**Myozenin 3 (Myoz3), Rattus norvegicus [A0A8I6AKF5]**

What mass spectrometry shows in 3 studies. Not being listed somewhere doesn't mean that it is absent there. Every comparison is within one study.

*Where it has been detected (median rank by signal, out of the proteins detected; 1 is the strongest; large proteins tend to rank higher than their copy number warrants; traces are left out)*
  tibialis anterior muscle; rank 130 of 640 (1 study)
  skeletal muscle; rank 1200 of 3400 (1 study)
  kidney; rank 1900 of 5100 (1 study)
  neurointermediate lobe of pituitary; rank 2700 of 7000 (1 study)
  lung; rank 2400 of 5100 (1 study)

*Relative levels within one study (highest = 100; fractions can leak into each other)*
  skeletal muscle 100, kidney 59, lung 38

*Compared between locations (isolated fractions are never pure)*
  Rattus norvegicus; lung vs kidney: 1.6× lower (n=4)
  Rattus norvegicus; leg muscle vs kidney: 1.8× higher (n=4)
  Rattus norvegicus; testis vs kidney: quantified only in kidney (n=4)